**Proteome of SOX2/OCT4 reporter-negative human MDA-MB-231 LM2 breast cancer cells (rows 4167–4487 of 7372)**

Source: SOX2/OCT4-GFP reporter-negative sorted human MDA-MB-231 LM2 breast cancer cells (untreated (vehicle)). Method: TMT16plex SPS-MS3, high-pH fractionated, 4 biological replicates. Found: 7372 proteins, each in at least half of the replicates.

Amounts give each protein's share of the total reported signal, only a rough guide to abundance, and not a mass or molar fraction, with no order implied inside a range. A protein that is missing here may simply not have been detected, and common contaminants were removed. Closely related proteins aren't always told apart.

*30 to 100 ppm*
A0A384MEH9 (Epididymis secretory sperm binding protein); A0A384NPL4 (Epididymis secretory sperm binding protein); A0A384P5U7 (Epididymis secretory sperm binding protein); ABCB7 (ATP-binding cassette sub-family B member 7, mitochondrial); ACP2 (Lysosomal acid phosphatase); AGPAT3 (1-acyl-sn-glycerol-3-phosphate acyltransferase gamma); AHDC1 (Transcription factor Gibbin); AHR (Aryl hydrocarbon receptor); AIDA; ALAD (Delta-aminolevulinic acid dehydratase); ALDH1B1 (Aldehyde dehydrogenase X, mitochondrial); ANKRD13A (Ankyrin repeat domain-containing protein 13A); ANKRD52 (cDNA FLJ43389 fis, clone OCBBF2007068, highly similar to Ankyrin repeat domain-containing protein 52); APBB1 (Amyloid-beta A4 precursor protein-binding family B member 1); ARPC5L (Actin-related protein 2/3 complex subunit 5); ASL (Argininosuccinate lyase isoform 1); ASMTL (cDNA FLJ10228 fis, clone HEMBB1000119, highly similar to N-acetylserotonin O-methyltransferase-like protein); ATP5PB (ATP synthase peripheral stalk subunit b, mitochondrial); AUP1 (Lipid droplet-regulating VLDL assembly factor AUP1); BANP (BTG3 associated nuclear protein isoform 4); BCS1L (cDNA FLJ77826, highly similar to Homo sapiens BCS1-like (yeast), mRNA); BDH1 (D-beta-hydroxybutyrate dehydrogenase, mitochondrial); BDH2 (Dehydrogenase/reductase SDR family member 6); BIRC5 (Baculoviral IAP repeat-containing protein 5); BMPR1A (Bone morphogenetic protein receptor type-1A); BRD9 (Bromodomain-containing protein 9); C1orf50 (Uncharacterized protein C1orf50); C3orf38 (Chromosome 3 open reading frame 38 isoform 3).
CA13 (Carbonic anhydrase 13); CCDC53 (WASH complex subunit 3); CCDC58 (Coiled-coil domain-containing protein 58); CCDC82 (Coiled-coil domain-containing protein 82); CCDC9 (Coiled-coil domain-containing protein 9); CCNB2 (G2/mitotic-specific cyclin-B2); CCNDBP1 (Cyclin-D1-binding protein 1); CCNL1 (Cyclin-L1); CDK11A (Cyclin-dependent kinase 11A); CENPH (Centromere protein H, isoform CRA_b); CENPV (Centromere protein V); CEP44 (Centrosomal protein of 44 kDa); CEP57 (Centrosomal protein of 57 kDa); CHCHD2 (Coiled-coil-helix-coiled-coil-helix domain-containing protein 2); CHMP1A (Charged multivesicular body protein 1a); CHST14 (Carbohydrate sulfotransferase 14); CHTOP (Chromatin target of PRMT1 protein); CLIC6 (Chloride intracellular channel protein 6); CNBP (CCHC-type zinc finger nucleic acid binding protein); COA6 (Cytochrome c oxidase assembly factor 6 homolog); COL5A1 (Collagen type V alpha 1); COMMD5 (COMM domain-containing protein 5); COX2 (Cytochrome c oxidase subunit 2); COX4I1 (Cytochrome c oxidase subunit 4 isoform 1, mitochondrial); CPA4 (Carboxypeptidase A4); CPNE2 (Copine-2); CTSL (Cathepsin L1); CWC25 (Pre-mRNA-splicing factor CWC25 homolog).
CYB5R4 (cDNA, FLJ93638, Homo sapiens NADPH cytochrome B5 oxidoreductase (NCB5OR), mRNA); CYBRD1 (Plasma membrane ascorbate-dependent reductase CYBRD1); DCTPP1 (dCTP pyrophosphatase 1); DDX59 (Probable ATP-dependent RNA helicase DDX59); DEGS1 (Degenerative spermatocyte homolog 1, lipid desaturase (Drosophila), isoform CRA_a); derp12 (DERP12 (Dermal papilla derived protein 12)); DHX40 (Probable ATP-dependent RNA helicase DHX40); DNAJC16 (DnaJ homolog subfamily C member 16); DOHH (Deoxyhypusine hydroxylase); DPAGT1; DPY30 (Protein dpy-30 homolog); EEFSEC (Selenocysteine-specific elongation factor); EML1 (Echinoderm microtubule-associated protein-like 1); EPB41L4B (Band 4.1-like protein 4B); ERCC6 (DNA excision repair protein ERCC-6); ERGIC3 (Endoplasmic reticulum-Golgi intermediate compartment protein 3); ETFDH (cDNA FLJ59482, highly similar to Electron transfer flavoprotein-ubiquinone oxidoreductase, mitochondrial); F2R (Proteinase-activated receptor 1); F2RL1 (Proteinase-activated receptor 2); FADS3 (Fatty acid desaturase 3); FAIM (Fas apoptotic inhibitory molecule 1); FAM234A (Protein FAM234A); FAM54B (Family with sequence similarity 54 member B isoform 1); FANCL (E3 ubiquitin-protein ligase FANCL); FBP1 (Fructose-1,6-bisphosphatase 1); FBXL6 (F-box/LRR-repeat protein 6); FBXO9 (F-box only protein 9); FOXP1 (Forkhead box P1, isoform CRA_g).
GADD45GIP1 (Large ribosomal subunit protein mL64); GAS6 (Growth arrest-specific protein 6); GEMIN2 (Gem-associated protein 2); GLTP (Glycolipid transfer protein); GNG12 (Guanine nucleotide-binding protein G(I)/G(S)/G(O) subunit gamma-12); GORASP2 (Golgi reassembly-stacking protein 2); GOSR1 (Golgi SNAP receptor complex member 1); GPAT4 (Glycerol-3-phosphate acyltransferase 4); GPN2 (GPN-loop GTPase 2); GRN (cDNA FLJ53342, highly similar to Granulins); GSDMA (Gasdermin-A); GSPT2 (Eukaryotic peptide chain release factor GTP-binding subunit ERF3B); GSTT2B; GTF2A2 (Transcription initiation factor IIA subunit 2); GTF2H4 (General transcription factor IIH subunit 4); GUK1 (Guanylate kinase 1, isoform CRA_b); GYG1 (GYG1 protein); HABP4 (Intracellular hyaluronan-binding protein 4); HARS2 (cDNA, FLJ93437, highly similar to Homo sapiens histidyl-tRNA synthetase-like (HARSL), mRNA); HDAC4 (Histone deacetylase 4); HDDC2 (5'-deoxynucleotidase HDDC2); HECTD4 (Probable E3 ubiquitin-protein ligase HECTD4); HGH1 (Protein HGH1 homolog); HIBADH (3-hydroxyisobutyrate dehydrogenase, mitochondrial); HJURP (Holliday junction recognition protein); HLCS (Biotin--protein ligase); HMG20A (High mobility group protein 20A); HMG20B (SWI/SNF-related matrix-associated actin-dependent regulator of chromatin subfamily E member 1-related).
HNMT (Histamine N-methyltransferase); HSD17B12 (Very-long-chain 3-oxoacyl-CoA reductase); HSPA2 (Heat shock-related 70 kDa protein 2); IBTK (Inhibitor of Bruton tyrosine kinase); IDH3B (Isocitrate dehydrogenase [NAD] subunit beta, mitochondrial); IFRD1 (Interferon-related developmental regulator 1); IFRD2 (cDNA FLJ90282 fis, clone NT2RP1000551, highly similar to Interferon-related developmental regulator 2); INSR (Insulin receptor); IP6K1 (Kinase); ITFG1 (cDNA FLJ50727, highly similar to T-cell immunomodulatory protein); IVD (Isovaleryl-CoA dehydrogenase isoform 1); JUND (Transcription factor JunD); KATNA1 (Katanin p60 ATPase-containing subunit A1); KATNAL1 (Katanin p60 ATPase-containing subunit A-like 1); KCMF1 (E3 ubiquitin-protein ligase KCMF1); KCTD3 (BTB/POZ domain-containing protein KCTD3); KDM4B (Lysine-specific demethylase 4B); KDM5B (Lysine-specific demethylase 5B); KIAA0319L (Dyslexia-associated protein KIAA0319-like protein); KMT2C (Histone-lysine N-methyltransferase 2C); LBR (Lamin B receptor, isoform CRA_a); LPCAT4 (Lysophospholipid acyltransferase LPCAT4); LRP5 (Low-density lipoprotein receptor-related protein 5); LRRC14 (Leucine-rich repeat-containing protein 14); LRRC8D (Uncharacterized protein DKFZp547I0910); LSM8 (U6 snRNA-associated Sm-like protein LSm8); LYSMD2 (LysM and putative peptidoglycan-binding domain-containing protein 2); MAGT1 (Dolichyl-diphosphooligosaccharide--protein glycosyltransferase subunit MAGT1).
MAP1LC3B (MAP1LC3B-a); MAP3K7 (Mitogen-activated protein kinase kinase kinase 7); MAPK7 (Mitogen-activated protein kinase); MAX (Protein max); MED10 (Mediator of RNA polymerase II transcription subunit 10); MED20 (Mediator of RNA polymerase II transcription subunit 20); MED30 (Mediator of RNA polymerase II transcription subunit 30); MFF (Mitochondrial fission factor); MIOS (GATOR2 complex protein MIOS); MLPH (Melanophilin); MMACHC (Cyanocobalamin reductase / alkylcobalamin dealkylase); MOB3A (MOB kinase activator 3A); MPZL1 (Myelin protein zero-like 1, isoform CRA_b); MREG (Melanoregulin); MRPL19 (cDNA FLJ76832, highly similar to Homo sapiens mitochondrial ribosomal protein L19 (MRPL19), mRNA); MRPL20 (Large ribosomal subunit protein bL20m); MRPL28 (Large ribosomal subunit protein bL28m); MRPL45 (39S ribosomal protein L45, mitochondrial); MRPS10 (cDNA FLJ57413, highly similar to Mitochondrial 28S ribosomal protein S10); MRTFB (Myocardin-related transcription factor B); MTX3 (Metaxin-3); NAB1 (NGFI-A binding protein 1 (EGR1 binding protein 1), isoform CRA_b); NDC1 (Nucleoporin NDC1); NDUFA5 (NADH dehydrogenase (Ubiquinone) 1 alpha subcomplex, 5, 13kDa, isoform CRA_b); NDUFAF2 (NADH dehydrogenase [ubiquinone] 1 alpha subcomplex assembly factor 2); NDUFB7 (NADH dehydrogenase [ubiquinone] 1 beta subcomplex subunit 7); NFYA (Nuclear transcription factor Y subunit alpha); NFYB (Nuclear transcription factor Y subunit beta).
NFYC (Nuclear transcription factor Y subunit gamma); NHP2 (H/ACA ribonucleoprotein complex subunit 2); NIPSNAP3A (Protein NipSnap homolog 3A); NISCH (Nischarin); NLRP2 (NACHT, LRR and PYD domains-containing protein 2); NOA1 (Nitric oxide-associated protein 1); NQO2 (NAD(P)H dehydrogenase, quinone 2, isoform CRA_a); NTRK1 (Tyrosine-protein kinase receptor); NUSAP1 (Nucleolar and spindle-associated protein 1); OAS3 (cDNA FLJ78682, highly similar to Homo sapiens 2'-5'-oligoadenylate synthetase 3, 100kDa (OAS3), mRNA); OCIAD1 (OCIA domain-containing protein 1); ORC1 (Origin recognition complex subunit 1); OSBPL6 (Oxysterol-binding protein-related protein 6); PAAF1 (Proteasomal ATPase-associated factor 1); PDDC1 (PDDC1 protein); PDHA1 (Pyruvate dehydrogenase E1 component subunit alpha); PDHX (Pyruvate dehydrogenase protein X component, mitochondrial); PDIA5 (Protein disulfide-isomerase A5); PFKFB2 (6-phosphofructo-2-kinase/fructose-2,6-bisphosphatase 2); PGPEP1 (Pyroglutamyl-peptidase 1); PHF23 (PHD finger protein 23); PIK3CB (Phosphatidylinositol 4,5-bisphosphate 3-kinase catalytic subunit beta isoform); PINX1 (PIN2/TERF1-interacting telomerase inhibitor 1); PLCB1 (1-phosphatidylinositol 4,5-bisphosphate phosphodiesterase beta-1); PLCG2 (1-phosphatidylinositol 4,5-bisphosphate phosphodiesterase gamma-2); PLEKHB2 (Pleckstrin homology domain-containing family B member 2); PLEKHF1 (Pleckstrin homology domain-containing family F member 1); PLK1 (Serine/threonine-protein kinase PLK).
PMPCB (cDNA FLJ10132 fis, clone HEMBA1003046, highly similar to Mitochondrial-processing peptidase subunit beta, mitochondrial); POLR3B (DNA-directed RNA polymerase subunit beta); POLRMT (DNA-directed RNA polymerase, mitochondrial); POP4 (Ribonuclease P protein subunit p29); PPP6R2 (Serine/threonine-protein phosphatase 6 regulatory subunit 2); PREB (Guanine nucleotide-exchange factor SEC12); PRKD3 (Serine/threonine-protein kinase D3); PRNP (Major prion protein); PTDSS1 (cDNA FLJ75839, highly similar to Homo sapiens phosphatidylserine synthase 1 (PTDSS1), mRNA); PTGR2 (Epididymis secretory protein Li 298); PTPN21 (DJ1175B15.2 (Protein tyrosine phosphatase, non-receptor type 21)); PYGO2 (Pygopus homolog 2 (Drosophila), isoform CRA_a); PYM1 (Partner of Y14 and mago); QRSL1 (Glutamyl-tRNA(Gln) amidotransferase subunit A, mitochondrial); R3HCC1 (R3H and coiled-coil domain-containing protein 1); RAB11FIP1 (Rab11 family-interacting protein 1); RAB29 (Ras-related protein Rab-7L1); RAB3IP (Rab-3A-interacting protein); RABGAP1L (Rab GTPase-activating protein 1-like); RABL2B (Rab-like protein 2B); RAD51 (DNA repair protein RAD51 homolog 1); RAP1A (RAP1A, member of RAS oncogene family); RBM42 (RNA-binding protein 42); RFC3 (Replication factor C (Activator 1) 3, 38kDa, isoform CRA_a); RGL2; RGS3 (Regulator of G-protein signaling 3); RILPL1 (RILP-like protein 1); RING1.
RNASEH2C (Ribonuclease H2 subunit C); RNF123 (cDNA FLJ39034 fis, clone NT2RP7008085, highly similar to Homo sapiens ring finger protein 123 (RNF123), mRNA); RNF34 (E3 ubiquitin-protein ligase RNF34); RPP14 (Ribonuclease P protein subunit p14); RPRD1A (Uncharacterized protein); RPS6KA5 (Ribosomal protein S6 kinase alpha-5); RUFY3 (Protein RUFY3); RWDD1 (RWD domain-containing protein 1); RWDD4 (RWD domain containing 4A); SAMD1 (Sterile alpha motif domain-containing protein 1); SAP30 (Histone deacetylase complex subunit SAP30); SCARB1 (SCARB1 protein); SCML2 (Sex comb on midleg-like protein 2); SFXN3 (Sideroflexin); SH3BP2 (SH3 domain-binding protein 2); SH3D19 (SH3 domain-containing protein 19); SHROOM2 (cDNA FLJ61718, highly similar to Apical-like protein); SIX1 (Homeobox protein SIX1); SLC16A7 (Solute carrier family 16 (Monocarboxylic acid transporters), member 7, isoform CRA_a); SLC20A2 (Phosphate transporter); SLC44A1 (Choline transporter-like protein 1); SLC5A3 (Sodium/myo-inositol cotransporter); SMYD2 (N-lysine methyltransferase SMYD2); SNX7 (Sorting nexin-7); SPINDOC (Spindlin interactor and repressor of chromatin-binding protein); SPRYD4 (SPRY domain-containing protein 4); SQLE (cDNA FLJ51554, highly similar to Squalene monooxygenase); SRXN1 (Sulfiredoxin-1).
SSR4 (Translocon-associated protein subunit delta); STEEP1 (STING ER exit protein); STK25 (Serine/threonine kinase 25 (STE20 homolog, yeast), isoform CRA_a); STOM (cDNA FLJ61192, highly similar to Erythrocyte band 7 integral membrane protein); STX12 (Syntaxin-12); SUMO3 (Small ubiquitin-related modifier 3); SUMO4 (Small ubiquitin-related modifier 4); SYDE1 (SYDE1); SYNJ2BP-COX16 (SYNJ2BP-COX16 readthrough); SYTL4 (cDNA, FLJ93569, highly similar to Homo sapiens synaptotagmin-like 4 (granuphilin-a) (SYTL4), mRNA); TAF8 (Transcription initiation factor TFIID subunit 8); TANK (TANK protein); TAX1BP3 (Tax1-binding protein 3); TBC1D8B (TBC1 domain family member 8B); TECR (cDNA FLJ10554 fis, clone NT2RP2002385, highly similar to Synaptic glycoprotein SC2); TGS1 (Trimethylguanosine synthase); THBD (Thrombomodulin); THNSL1 (Threonine synthase-like 1); TICAM2 (TIR domain-containing adapter molecule 2); TIFA (TRAF-interacting protein with FHA domain-containing protein A); TIMM9 (Translocase of inner mitochondrial membrane 9 homolog (Yeast), isoform CRA_a); TIMP2 (TIMP metallopeptidase inhibitor 2, isoform CRA_b); TKFC (Triokinase/FMN cyclase); TMCC3 (Transmembrane and coiled-coil domain protein 3); TMEM165 (Putative divalent cation/proton antiporter TMEM165); TMEM209 (Testicular tissue protein Li 202); TMEM230 (Transmembrane protein 230); TMEM237 (Transmembrane protein 237).
TMEM43 (Transmembrane protein 43 isoform 1); TMEM87B (Transmembrane protein 87B); TOM1L2 (TOM1-like protein 2); TOMM20 (Mitochondrial import receptor subunit TOM20 homolog); TOMM22 (Mitochondrial import receptor subunit TOM22 homolog); TRADD (Tumor necrosis factor receptor type 1-associated DEATH domain protein); TRAM2 (Translocating chain-associated membrane protein 2); TRAPPC11 (cDNA FLJ39026 fis, clone NT2RP7005675); TRIM5 (Tripartite motif-containing protein 5); TRIML2 (Probable E3 ubiquitin-protein ligase TRIML2); TSEN2 (tRNA-splicing endonuclease subunit Sen2); TST (Sulfurtransferase); TTC38 (Tetratricopeptide repeat protein 38); TTC9C (Tetratricopeptide repeat protein 9C); TUBAL3 (Tubulin alpha chain-like 3); TUBGCP6 (Gamma-tubulin complex component 6); UBE2H (Ubiquitin-conjugating enzyme E2 H); UBIAD1 (UbiA prenyltransferase domain-containing protein 1); UBL7 (Ubiquitin-like 7 (Bone marrow stromal cell-derived), isoform CRA_a); UNC13B (Protein unc-13 homolog B); UPP1 (Uridine phosphorylase 1); USP32 (Ubiquitin carboxyl-terminal hydrolase 32); VPS28 (Vacuolar protein sorting-associated protein 28 homolog); VPS37A (Vacuolar protein sorting-associated protein 37A); WASF1 (Actin-binding protein WASF1); WASHC2C (WASH complex subunit 2C); WASL (Actin nucleation-promoting factor WASL); WDR13 (WDR13 protein).
WDR37 (WD repeat-containing protein 37); WDR45 (WD repeat domain phosphoinositide-interacting protein 4); WDR89 (Chromosome 14 open reading frame 150, isoform CRA_a); YIPF4 (Protein YIPF4); YTHDC1 (YTH domain-containing protein 1); ZCCHC24 (Zinc finger CCHC domain-containing protein 24); ZDHHC13 (Palmitoyltransferase); ZFAND1 (AN1-type zinc finger protein 1); ZFPL1 (Zinc finger protein-like 1, isoform CRA_a); ZFYVE28 (Lateral signaling target protein 2 homolog); ZMYM2 (Zinc finger MYM-type protein 2); ZNF131 (Zinc finger protein 131); ZNF830.